== Escherichia coli glpD (Aerobic glycerol-3-phosphate dehydrogenase) ==

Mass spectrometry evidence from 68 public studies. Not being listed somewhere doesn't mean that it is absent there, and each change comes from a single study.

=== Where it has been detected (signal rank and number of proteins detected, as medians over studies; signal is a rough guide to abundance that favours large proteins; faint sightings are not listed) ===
- cultured cells (Escherichia coli with Escherichia virus T7) [no. 120 of 2700 (1 study)]
- cultured cells [no. 260 of 1700 (49 studies, middle half 110 to 450)]
- cultured cells (Escherichia coli with Eggerthella lenta) [no. 230 of 1300 (1 study)]
- adhered cells [no. 240 of 1000 (1 study)]
- biofilm [no. 380 of 2100 (2 studies, 48 to 700)]
- cultured cells (Escherichia coli with Escherichia phage hildybeyeler) [no. 440 of 2400 (1 study)]
- cultured cells (Escherichia coli with Piromyces finnis) [no. 470 of 1600 (1 study)]
- SNU-C5 cells (Homo sapiens with Escherichia coli) [no. 3000 of 9100 (1 study)]

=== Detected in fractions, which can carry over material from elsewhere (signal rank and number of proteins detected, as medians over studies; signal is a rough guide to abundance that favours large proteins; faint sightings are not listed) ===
- cultured cells, membrane vesicles, gradient fraction 3 [no. 15 of 1600 (1 study)]
- cultured cells, membrane vesicles, gradient fraction 4 [no. 20 of 2000 (1 study)]
- cultured cells, membrane vesicles, gradient fraction 5 [no. 25 of 2000 (1 study)]
- cultured cells, membrane vesicles, gradient fraction 2 [no. 17 of 760 (1 study)]
- cultured cells, membrane vesicles, gradient fraction 6 [no. 29 of 2000 (1 study)]
- cultured cells, Tris/Triton X-100-soluble fraction [no. 21 of 820 (1 study)]
- cultured cells, membranes [no. 37 of 2000 (1 study)]
- cultured cells, membrane vesicles, gradient fraction 7 [no. 42 of 2000 (1 study)]
- cultured cells, membrane vesicles, gradient fraction 11 [no. 43 of 1900 (1 study)]
- cultured cells, membrane vesicles, gradient fraction 8 [no. 78 of 2000 (1 study)]
- cultured cells, membrane vesicles [no. 82 of 1500 (1 study)]
- cultured cells, outer membrane [no. 76 of 400 (1 study)]
- cultured cells, insoluble fraction [no. 170 of 1500 (2 studies, 130 to 210)]
- cultured cells, 20S particles [no. 150 of 1100 (1 study)]
- cultured cells, Tris-soluble fraction [no. 140 of 830 (1 study)]
- cultured cells, 40S particles [no. 160 of 1000 (1 study)]
- cultured cells, 30S ribosomal particles [no. 180 of 1000 (1 study)]
- cultured cells, Tris/SDS-soluble fraction [no. 170 of 650 (1 study)]
- cultured cells, inclusion bodies [no. 240 of 1100 (1 study)]
- cultured cells, 50S ribosomal particles [no. 220 of 860 (1 study)]
- cultured cells, OOPS interphase [no. 270 of 1100 (1 study)]

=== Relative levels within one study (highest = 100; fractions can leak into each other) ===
- fractions of cultured cells: membrane vesicles, gradient fraction 3 100, membrane vesicles, gradient fraction 4 88, membrane vesicles, gradient fraction 2 82, membrane vesicles, gradient fraction 5 63, down to membrane vesicles 31
- fractions of cultured cells: Tris/Triton X-100-soluble fraction 100, Tris/SDS-soluble fraction 11, Tris-soluble fraction 8

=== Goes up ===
- pta mutant vs wild type — Escherichia coli cells — 2.3× (n=3)
- editing-deficient IleRS vs wild-type IleRS, both with clpB deletion and norvaline added — Escherichia coli K-12 cells — 2.1× (n=4)
- valine added vs no addition, editing-deficient IleRS with clpB deletion — Escherichia coli K-12 cells — 1.5× (n=4)
- norvaline added vs no addition, editing-deficient IleRS with clpB deletion — Escherichia coli K-12 cells — 2.1× (n=4)
- norvaline added vs no addition, editing-deficient IleRS — Escherichia coli K-12 cells — 1.5× (n=4)
- periplasmic hGH production (DsbA signal peptide) vs empty vector — Escherichia coli W3110 Δrha cells carrying a rhamnose-inducible expression vector, grown in LB — quantified only in DsbA-hGH (n=3)
- periplasmic hGH production (Hbp signal peptide) vs empty vector — Escherichia coli W3110 Δrha cells carrying a rhamnose-inducible expression vector, grown in LB — quantified only in Hbp-hGH (n=3)
- human serum vs RPMI medium, 2 h — Escherichia coli clinical strain MS14387 cells — 2.2× (n=6)
- aerobic vs anaerobic growth, wild type — uropathogenic Escherichia coli CFT073 cells grown in MOPS glucose minimal medium — 1.9× (n=3)
- hfq deletion vs wild type — Escherichia coli K-12 MG1655 cells grown in Gutnick minimal medium and nitrogen-starved for 24 h — 19× (n=3)
- nitroxoline-resistant mutant M10 vs wild type — Escherichia coli ATCC 25922 grown to early stationary phase in Mueller-Hinton broth — 1.9× (n=4)
- 2,2'-dipyridyl (iron chelation) vs no chelator, in tusA deletion — Escherichia coli BW25113 cells grown anaerobically in LB with nitrate — 4.4× (n=3)
- evolved K4Me1 vs K4e parental strain, during mevalonate production — engineered formatotrophic Escherichia coli K4 strains carrying the mevalonate pathway plasmid — 3.5× (n=4)
- evolved K4Me2 vs K4e parental strain, during mevalonate production — engineered formatotrophic Escherichia coli K4 strains carrying the mevalonate pathway plasmid — 4.4× (n=4)
- tolC ybjP double deletion vs wild type, stationary phase — Escherichia coli BW25113 cells grown in Mueller Hinton broth, stationary phase — 1.6× (n=3)
- EPEC-0 infection (2 h) vs uninfected — human SNU-C5 colorectal cancer cells — 8.3× (n=2)
- EPEC-1 infection (2 h) vs uninfected — human SNU-C5 colorectal cancer cells — 41× (n=2)
- EPEC-2 infection (2 h) vs uninfected — human SNU-C5 colorectal cancer cells — 33× (n=2)
- EPEC-1 TirAA infection (2 h) vs uninfected — human SNU-C5 colorectal cancer cells — 48× (n=2)

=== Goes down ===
- dnaKJ and lon deletion vs wild type — Escherichia coli MG1655 cells grown in LB — 1.5× (n=2)
- 90 min outgrowth vs stationary phase (0 min) — Escherichia coli K-12 cells growing in LB — 2.8× (n=2)
- early stationary phase vs exponential phase — Escherichia coli K-12 DH5α cells grown in M9LB medium — 1.6× (n=3)
- lon E240K suppressor vs rnpA49 parent, both at 30 C — Escherichia coli K-12 MG1655 cultures — 1.3× (n=2)
- lon E240K suppressor vs rnpA49 parent, both at 40 C — Escherichia coli K-12 MG1655 cultures — 1.5× (n=2)
- 5x rnpA49 amplification vs rnpA49 parent, both at 40 C — Escherichia coli K-12 MG1655 cultures — 1.7× (n=2)
- tusA deletion vs wild type — Escherichia coli BW25113 cells grown anaerobically in LB with nitrate — 1.6× (n=3)

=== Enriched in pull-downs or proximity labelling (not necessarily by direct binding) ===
- RpoB-SPA pull-down vs untagged K12 mock pull-down — anti-FLAG pull-downs from Escherichia coli K12 lysate with TEV elution — 9.3× (n=3, technical repeats)
- His-tagged SecYEG pull-down vs untagged SecYEG control, without cross-linking — TALON pull-downs of membrane extracts from Escherichia coli BL21 cells overexpressing SecYEG — 13× (n=4)
- His-tagged SecYEG pull-down vs untagged SecYEG control, both cross-linked with DSS — TALON pull-downs of membrane extracts from Escherichia coli BL21 cells overexpressing SecYEG — 13× (n=4)
- SecY-SPA pull-down vs control pull-down — anti-FLAG pull-downs of peptidisc-reconstituted membrane proteome from Escherichia coli K-12 cells — quantified only in SecY bait (n=3)

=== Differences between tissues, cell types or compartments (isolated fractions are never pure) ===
- Tris/Triton X-100-soluble fraction vs Tris-soluble fraction — Escherichia coli K-12 MG1655 cells grown in LB to early stationary phase — 18× higher (n=3)